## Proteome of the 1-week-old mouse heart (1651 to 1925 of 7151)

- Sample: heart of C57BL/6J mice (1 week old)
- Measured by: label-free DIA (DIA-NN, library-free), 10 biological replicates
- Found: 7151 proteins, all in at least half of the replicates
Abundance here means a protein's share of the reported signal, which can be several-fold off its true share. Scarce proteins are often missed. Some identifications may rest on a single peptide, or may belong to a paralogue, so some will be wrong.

- Itga6 – Integrin alpha-6 | 44 ppm
- Mybbp1a – Myb-binding protein 1A | 44 ppm
- Dctn1 – Dynactin subunit 1 | 44 ppm
- Mrpl24 – Large ribosomal subunit protein uL24m | 44 ppm
- Cstb – Cystatin-B | 44 ppm
- Kif5c – Kinesin heavy chain isoform 5C | 44 ppm
- Vcan – Versican core protein | 44 ppm
- Sgcd – Delta-sarcoglycan | 44 ppm
- Vps4b – Vacuolar protein sorting-associated protein 4B | 44 ppm
- Krt10 – Keratin, type I cytoskeletal 10 | 44 ppm
- Parva – Alpha-parvin | 44 ppm
- Mapk3 – Mitogen-activated protein kinase 3 | 44 ppm
- Poldip2 – Polymerase delta-interacting protein 2 | 44 ppm
- Dync1li2 – Cytoplasmic dynein 1 light intermediate chain 2 | 44 ppm
- Akap1 – A-kinase anchor protein 1, mitochondrial | 44 ppm
- Mrpl45 – Large ribosomal subunit protein mL45 | 43 ppm
- Cops8 – COP9 signalosome complex subunit 8 | 43 ppm
- Mrps7 – Small ribosomal subunit protein uS7m | 43 ppm
- G3bp2 – Ras GTPase-activating protein-binding protein 2 | 43 ppm
- QNG1 – Queuosine 5'-phosphate N-glycosylase/hydrolase | 43 ppm
- Tango2 – Transport and Golgi organization 2 homolog | 43 ppm
- Metap2 – Methionine aminopeptidase 2 | 43 ppm
- Ccdc138 – Coiled-coil domain-containing protein 138 | 43 ppm
- Try10 – Trypsin 10 | 43 ppm
- Pin1 – Peptidyl-prolyl cis-trans isomerase NIMA-interacting 1 | 43 ppm
- Tmed4 – Transmembrane emp24 domain-containing protein 4 | 43 ppm
- Aprt – Adenine phosphoribosyltransferase | 43 ppm
- Ctbp1 – C-terminal-binding protein 1 | 43 ppm
- Mrpl13 – Large ribosomal subunit protein uL13m | 43 ppm
- Mcm5 – DNA replication licensing factor MCM5 | 43 ppm
- Gsk3b – Glycogen synthase kinase-3 beta | 43 ppm
- Rrp1 – Ribosomal RNA processing protein 1 homolog A | 43 ppm
- Rtn2 – Reticulon-2 | 43 ppm
- Tbcb – Tubulin-folding cofactor B | 43 ppm
- Uba2 – SUMO-activating enzyme subunit 2 | 43 ppm
- Gabra3 – Gamma-aminobutyric acid receptor subunit alpha-3 | 43 ppm
- Pura – Transcriptional activator protein Pur-alpha | 43 ppm
- Cox14 – Cytochrome c oxidase assembly protein COX14 | 43 ppm
- Apeh – Acylamino-acid-releasing enzyme | 43 ppm
- Scarb2 – Lysosome membrane protein 2 | 43 ppm
- Ogfr – Opioid growth factor receptor | 43 ppm
- Mest – Mesoderm-specific transcript protein | 43 ppm
- Tmed7 – Transmembrane p24-trafficking protein 7 | 43 ppm
- Gosr1 – Golgi SNAP receptor complex member 1 | 43 ppm
- Osbp – Oxysterol-binding protein 1 | 43 ppm
- Fbln2 – Fibulin-2 | 43 ppm
- Gbe1 – 1,4-alpha-glucan-branching enzyme | 43 ppm
- Mrpl19 – Large ribosomal subunit protein bL19m | 43 ppm
- Stoml2 – Stomatin-like protein 2, mitochondrial | 43 ppm
- Mrps6 – Small ribosomal subunit protein bS6m | 43 ppm
- Kpna4 – Importin subunit alpha-3 | 42 ppm
- Htra2 – Serine protease HTRA2, mitochondrial | 42 ppm
- Srrt – Serrate RNA effector molecule homolog | 42 ppm
- Mix23 – Protein MIX23 | 42 ppm
- Hyou1 – Hypoxia up-regulated protein 1 | 42 ppm
- Pnp – Purine nucleoside phosphorylase | 42 ppm
- Mtdh – Protein LYRIC | 42 ppm
- Mrpl46 – Large ribosomal subunit protein mL46 | 42 ppm
- Mapk14 – Mitogen-activated protein kinase 14 | 42 ppm
- Zfp777 – Zinc finger protein 777 | 42 ppm
- Tmem232 – Transmembrane protein 232 | 42 ppm
- Obsl1 – Obscurin-like protein 1 | 42 ppm
- Hspa4l – Heat shock 70 kDa protein 4L | 42 ppm
- Eif3j1/Eif3j2 – Eukaryotic translation initiation factor 3 subunit J-A | 42 ppm
- Macroh2a2 – Core histone macro-H2A.2 | 42 ppm
- Slc14a2 – Urea transporter 2 | 42 ppm
- Klhl31 – Kelch-like protein 31 | 42 ppm
- Uba3 – NEDD8-activating enzyme E1 catalytic subunit | 42 ppm
- Nptn – Neuroplastin | 42 ppm
- Lars2 – Probable leucine--tRNA ligase, mitochondrial | 42 ppm
- Cntnap5a – Contactin-associated protein like 5-1 | 42 ppm
- Nol12 – Nucleolar protein 12 | 42 ppm
- Kras – GTPase KRas | 42 ppm
- Drg1 – Developmentally-regulated GTP-binding protein 1 | 42 ppm
- F11r – Junctional adhesion molecule A | 42 ppm
- Mccc2 – Methylcrotonoyl-CoA carboxylase beta chain, mitochondrial | 42 ppm
- Mylk – Myosin light chain kinase, smooth muscle | 42 ppm
- Bola3 – BolA-like protein 3 | 42 ppm
- Fblim1 – Filamin-binding LIM protein 1 | 42 ppm
- Xpnpep1 – Xaa-Pro aminopeptidase 1 | 42 ppm
- Rhot1 – Mitochondrial Rho GTPase 1 | 42 ppm
- Pck2 – Phosphoenolpyruvate carboxykinase [GTP], mitochondrial | 41 ppm
- Col18a1 – Collagen alpha-1(XVIII) chain | 41 ppm
- Eif4a2 – Eukaryotic initiation factor 4A-II | 41 ppm
- Pak2 – Serine/threonine-protein kinase PAK 2 | 41 ppm
- Ranbp3 – Ran-binding protein 3 | 41 ppm
- Emb – Embigin | 41 ppm
- Nsf – Vesicle-fusing ATPase | 41 ppm
- Gmfb – Glia maturation factor beta | 41 ppm
- Col3a1 – Collagen alpha-1(III) chain | 41 ppm
- Mrps26 – Small ribosomal subunit protein mS26 | 41 ppm
- Ppp2r2a – Serine/threonine-protein phosphatase 2A 55 kDa regulatory subunit B alpha isoform | 41 ppm
- Kyat1 – Kynurenine--oxoglutarate transaminase 1 | 41 ppm
- Coq5 – 2-methoxy-6-polyprenyl-1,4-benzoquinol methylase, mitochondrial | 41 ppm
- Rcc1 – Regulator of chromosome condensation | 41 ppm
- Lrpap1 – Alpha-2-macroglobulin receptor-associated protein | 41 ppm
- Abcb9 – ABC-type oligopeptide transporter ABCB9 | 41 ppm
- Mrpl28 – Large ribosomal subunit protein bL28m | 41 ppm
- Ctnna2 – Catenin alpha-2 | 41 ppm
- Bend7 – BEN domain-containing protein 7 | 41 ppm
- Rdh14 – Retinol dehydrogenase 14 | 41 ppm
- Nae1 – NEDD8-activating enzyme E1 regulatory subunit | 41 ppm
- Gcsh – Glycine cleavage system H protein, mitochondrial | 41 ppm
- Gna11 – Guanine nucleotide-binding protein subunit alpha-11 | 41 ppm
- Hhatl – Protein-cysteine N-palmitoyltransferase HHAT-like protein | 41 ppm
- Dis3l – DIS3-like exonuclease 1 | 41 ppm
- Mrpl41 – Large ribosomal subunit protein mL41 | 41 ppm
- Erlin2 – Erlin-2 | 41 ppm
- M6pr – Cation-dependent mannose-6-phosphate receptor | 41 ppm
- Mxra7 – Matrix-remodeling-associated protein 7 | 41 ppm
- Sf3a3 – Splicing factor 3A subunit 3 | 41 ppm
- Ncam1 – Neural cell adhesion molecule 1 | 41 ppm
- Gpx3 – Glutathione peroxidase 3 | 41 ppm
- Chchd1 – Small ribosomal subunit protein mS37 | 41 ppm
- Mrpl3 – Large ribosomal subunit protein uL3m | 41 ppm
- Mrps24 – Small ribosomal subunit protein uS3m | 41 ppm
- Wbp2 – WW domain-binding protein 2 | 41 ppm
- Pgam5 – Serine/threonine-protein phosphatase PGAM5, mitochondrial | 40 ppm
- Mrpl49 – Large ribosomal subunit protein mL49 | 40 ppm
- Lzic – Protein LZIC | 40 ppm
- Dnajc8 – DnaJ homolog subfamily C member 8 | 40 ppm
- Dhrs7 – Dehydrogenase/reductase SDR family member 7 | 40 ppm
- Mrps31 – Small ribosomal subunit protein mS31 | 40 ppm
- Plpbp – Pyridoxal phosphate homeostasis protein | 40 ppm
- Ap1b1 – AP-1 complex subunit beta-1 | 40 ppm
- Ppm1g – Protein phosphatase 1G | 40 ppm
- Farsa – Phenylalanine--tRNA ligase alpha subunit | 40 ppm
- Lsm7 – U6 snRNA-associated Sm-like protein LSm7 | 40 ppm
- Stub1 – E3 ubiquitin-protein ligase CHIP | 40 ppm
- Ephb1 – Ephrin type-B receptor 1 | 40 ppm
- Fkbp9 – Peptidyl-prolyl cis-trans isomerase FKBP9 | 40 ppm
- Znf706 – Zinc finger protein 706 | 40 ppm
- Parp1 – Poly [ADP-ribose] polymerase 1 | 40 ppm
- Ptpn11 – Tyrosine-protein phosphatase non-receptor type 11 | 40 ppm
- Camk2g – Calcium/calmodulin-dependent protein kinase type II subunit gamma | 40 ppm
- Rrm1 – Ribonucleoside-diphosphate reductase large subunit | 40 ppm
- Pspc1 – Paraspeckle component 1 | 40 ppm
- Cnn2 – Calponin-2 | 40 ppm
- Mrpl4 – Large ribosomal subunit protein uL4m | 40 ppm
- Trim54 – Tripartite motif-containing protein 54 | 40 ppm
- Atp6v1e1 – V-type proton ATPase subunit E 1 | 40 ppm
- Yap1 – Transcriptional coactivator YAP1 | 40 ppm
- F830016B08Rik – Interferon-gamma-inducible GTPase Ifgga4 protein | 40 ppm
- Cops5 – COP9 signalosome complex subunit 5 | 40 ppm
- Erbin – Erbin | 40 ppm
- Sugt1 – Protein SGT1 homolog | 40 ppm
- Aak1 – AP2-associated protein kinase 1 | 40 ppm
- Aspn – Asporin | 40 ppm
- Clpx – ATP-dependent clpX-like chaperone, mitochondrial | 40 ppm
- Gsr – Glutathione reductase, mitochondrial | 40 ppm
- Fech – Ferrochelatase, mitochondrial | 40 ppm
- Arhgef12 – Rho guanine nucleotide exchange factor 12 | 40 ppm
- Cacybp – Calcyclin-binding protein | 40 ppm
- Dpy30 – Protein dpy-30 homolog | 39 ppm
- Epb41l3 – Band 4.1-like protein 3 | 39 ppm
- Mrpl39 – Large ribosomal subunit protein mL39 | 39 ppm
- Sco1 – Protein SCO1 homolog, mitochondrial | 39 ppm
- Ap1g1 – AP-1 complex subunit gamma-1 | 39 ppm
- Tnxb – Tenascin XB | 39 ppm
- Dpm1 – Dolichol-phosphate mannosyltransferase subunit 1 | 39 ppm
- Pea15 – Astrocytic phosphoprotein PEA-15 | 39 ppm
- Aldh1l2 – Mitochondrial 10-formyltetrahydrofolate dehydrogenase | 39 ppm
- Acad12 – Acyl-Coenzyme A dehydrogenase family, member 12 | 39 ppm
- Fbn2 – Fibrillin-2 | 39 ppm
- Eif5 – Eukaryotic translation initiation factor 5 | 39 ppm
- Tnpo1 – Transportin-1 | 39 ppm
- Txnrd1 – Thioredoxin reductase 1, cytoplasmic | 39 ppm
- Aldh7a1 – Alpha-aminoadipic semialdehyde dehydrogenase | 39 ppm
- Chchd7 – Coiled-coil-helix-coiled-coil-helix domain-containing protein 7 | 39 ppm
- Cst3 – Cystatin-C | 39 ppm
- Mcm4 – DNA replication licensing factor MCM4 | 39 ppm
- Aars2 – Alanine--tRNA ligase, mitochondrial | 39 ppm
- Pdap1 – 28 kDa heat- and acid-stable phosphoprotein | 39 ppm
- Urod – Uroporphyrinogen decarboxylase | 39 ppm
- Fahd2a – Oxaloacetate tautomerase Fahd2a, mitochondrial | 39 ppm
- Krtap13-1 – Keratin-associated protein 13-1 | 39 ppm
- Rock2 – Rho-associated protein kinase 2 | 39 ppm
- Rev1 – DNA repair protein REV1 | 39 ppm
- Vps13b – Intermembrane lipid transfer protein VPS13B | 39 ppm
- Myef2 – Myelin expression factor 2 | 39 ppm
- Denr – Density-regulated protein | 39 ppm
- Puf60 – Poly(U)-binding-splicing factor PUF60 | 39 ppm
- Usp7 – Ubiquitin carboxyl-terminal hydrolase 7 | 39 ppm
- Mcee – Methylmalonyl-CoA epimerase, mitochondrial | 39 ppm
- Cox6a2 – Cytochrome c oxidase subunit 6A2, mitochondrial | 39 ppm
- Sspn – Sarcospan | 39 ppm
- Pfn2 – Profilin-2 | 39 ppm
- Plp2 – Proteolipid protein 2 | 38 ppm
- Hip1r – Huntingtin-interacting protein 1-related protein | 38 ppm
- Mfap2 – Microfibrillar-associated protein 2 | 38 ppm
- Lars1 – Leucine--tRNA ligase, cytoplasmic | 38 ppm
- Atad5 – ATPase family AAA domain-containing protein 5 | 38 ppm
- Slc25a31 – ADP/ATP translocase 4 | 38 ppm
- Clasp1 – CLIP-associating protein 1 | 38 ppm
- Smarca5 – SWI/SNF-related matrix-associated actin-dependent regulator of chromatin subfamily A member 5 | 38 ppm
- H2-Ob – Histocompatibility 2, O region beta locus | 38 ppm
- Vbp1 – Prefoldin subunit 3 | 38 ppm
- Smyd2 – N-lysine methyltransferase SMYD2 | 38 ppm
- Trappc3 – Trafficking protein particle complex subunit 3 | 38 ppm
- Ccar1 – Cell division cycle and apoptosis regulator protein 1 | 38 ppm
- Plaa – Phospholipase A-2-activating protein | 38 ppm
- Mesd – LRP chaperone MESD | 38 ppm
- Pacsin3 – Protein kinase C and casein kinase II substrate protein 3 | 38 ppm
- Tmx3 – Protein disulfide-isomerase TMX3 | 38 ppm
- Ubap2l – Ubiquitin-associated protein 2-like | 38 ppm
- Strn3 – Striatin-3 | 38 ppm
- Plin2 – Perilipin-2 | 38 ppm
- Mrpl44 – Large ribosomal subunit protein mL44 | 38 ppm
- Srp9 – Signal recognition particle 9 kDa protein | 38 ppm
- Ctsa – Lysosomal protective protein | 38 ppm
- Dnaja4 – DnaJ homolog subfamily A member 4 | 38 ppm
- Mrps30 – Large ribosomal subunit protein mL65 | 38 ppm
- Pik3c2g – Phosphatidylinositol 3-kinase C2 domain-containing subunit gamma | 38 ppm
- Ostf1 – Osteoclast-stimulating factor 1 | 38 ppm
- Slc25a22 – Mitochondrial glutamate carrier 1 | 38 ppm
- Chid1 – Chitinase domain-containing protein 1 | 38 ppm
- Dbnl – Drebrin-like protein | 38 ppm
- Acp6 – Lysophosphatidic acid phosphatase type 6 | 38 ppm
- Echdc2 – Enoyl-CoA hydratase domain-containing protein 2, mitochondrial | 38 ppm
- Ppl – Periplakin | 38 ppm
- Pds5b – Sister chromatid cohesion protein PDS5 homolog B | 38 ppm
- Slc27a1 – Long-chain fatty acid transport protein 1 | 38 ppm
- C3 – Complement C3 | 38 ppm
- Gabarapl2 – Gamma-aminobutyric acid receptor-associated protein-like 2 | 37 ppm
- Pcbd2 – Pterin-4-alpha-carbinolamine dehydratase 2 | 37 ppm
- Impdh2 – Inosine-5'-monophosphate dehydrogenase 2 | 37 ppm
- Itpa – Inosine triphosphate pyrophosphatase | 37 ppm
- Lgals9 – Galectin-9 | 37 ppm
- Emc1 – ER membrane protein complex subunit 1 | 37 ppm
- Aldh9a1 – 4-trimethylaminobutyraldehyde dehydrogenase | 37 ppm
- Flii – Protein flightless-1 homolog | 37 ppm
- Ank3 – Ankyrin-3 | 37 ppm
- Fubp3 – Far upstream element (FUSE)-binding protein 3 | 37 ppm
- Mrps18a – Large ribosomal subunit protein mL66 | 37 ppm
- Mrps35 – Small ribosomal subunit protein mS35 | 37 ppm
- Tial1 – Nucleolysin TIAR | 37 ppm
- Ctnna3 – Catenin alpha-3 | 37 ppm
- Map3k20 – Mitogen-activated protein kinase kinase kinase 20 | 37 ppm
- Son – Protein SON | 37 ppm
- Tigar – Fructose-2,6-bisphosphatase TIGAR | 37 ppm
- Cops7a – COP9 signalosome complex subunit 7a | 37 ppm
- Lmod2 – Leiomodin-2 | 37 ppm
- Czib – CXXC motif containing zinc binding protein | 37 ppm
- Tmem11 – Transmembrane protein 11, mitochondrial | 37 ppm
- Mycbp – c-Myc-binding protein | 37 ppm
- Ppp1r12b – Protein phosphatase 1 regulatory subunit 12B | 37 ppm
- Rcc2 – Protein RCC2 | 37 ppm
- Gfus – GDP-L-fucose synthase | 37 ppm
- Golga4 – Golgin subfamily A member 4 | 37 ppm
- S100a1 – Protein S100-A1 | 37 ppm
- Farsb – Phenylalanine--tRNA ligase beta subunit | 37 ppm
- Atp6v0d1 – V-type proton ATPase subunit d 1 | 37 ppm
- Rab5c – Ras-related protein Rab-5C | 37 ppm
- Metap1 – Methionine aminopeptidase 1 | 37 ppm
- Emid1 – EMI domain-containing protein 1 | 37 ppm
- Nrdc – Nardilysin | 37 ppm
- Atxn10 – Ataxin-10 | 37 ppm
- Flot2 – Flotillin-2 | 37 ppm
- Hip1 – Huntingtin-interacting protein 1 | 37 ppm
- Tbrg4 – FAST kinase domain-containing protein 4 | 37 ppm
- Rpa2 – Replication protein A 32 kDa subunit | 37 ppm
- Cisd3 – CDGSH iron-sulfur domain-containing protein 3, mitochondrial | 37 ppm
- Vps25 – Vacuolar protein-sorting-associated protein 25 | 37 ppm
- Nars2 – Asparaginyl-tRNA synthetase | 37 ppm
- Msrb2 – Methionine-R-sulfoxide reductase B2, mitochondrial | 37 ppm
- Vkorc1 – Vitamin K epoxide reductase complex subunit 1 | 37 ppm
- Septin8 – Septin-8 | 37 ppm
- Hmox2 – Heme oxygenase 2 | 37 ppm
- Ddx19a – ATP-dependent RNA helicase DDX19A | 37 ppm
- Krt1 – Keratin, type II cytoskeletal 1 | 37 ppm
- Cenpv – Centromere protein V | 37 ppm
- Hacd1 – Very-long-chain (3R)-3-hydroxyacyl-CoA dehydratase 1 | 37 ppm
- Snrpc – U1 small nuclear ribonucleoprotein C | 36 ppm
- Smarcc2 – SWI/SNF complex subunit SMARCC2 | 36 ppm
- Cav2 – Caveolin-2 | 36 ppm